**Fanconi anemia group B protein homolog (Fancb) in Mus musculus [Q5XJY6]**

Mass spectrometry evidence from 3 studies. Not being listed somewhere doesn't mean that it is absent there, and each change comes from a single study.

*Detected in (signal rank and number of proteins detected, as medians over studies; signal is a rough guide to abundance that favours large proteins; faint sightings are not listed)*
- heart: no. 4100 of 5900 (1 study)

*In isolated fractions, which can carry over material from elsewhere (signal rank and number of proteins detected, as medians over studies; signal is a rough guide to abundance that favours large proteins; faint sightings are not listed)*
- embryonic stem cells, chromatin: no. 1600 of 7900 (1 study)

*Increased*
- allograft tumors of mouse melanoma cells grown in C57BL/6 mice | Ndufs4 knockout vs non-targeting control | 1.4× (n=4)